Pdia4 (Protein disulfide-isomerase A4), Cricetulus griseus [G3IDT6]

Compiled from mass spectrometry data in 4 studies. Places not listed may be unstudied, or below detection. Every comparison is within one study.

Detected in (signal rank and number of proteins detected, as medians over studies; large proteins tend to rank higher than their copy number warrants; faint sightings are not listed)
• CHO-K1GS cells [rank 13 of 4700 (1 study)]
• CHO-K1 cells [rank 110 of 4400 (3 studies, 17 to 280)]

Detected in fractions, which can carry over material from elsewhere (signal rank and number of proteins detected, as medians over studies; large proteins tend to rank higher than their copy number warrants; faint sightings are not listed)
• CHO cells, culture medium [rank 69 of 1400 (1 study)]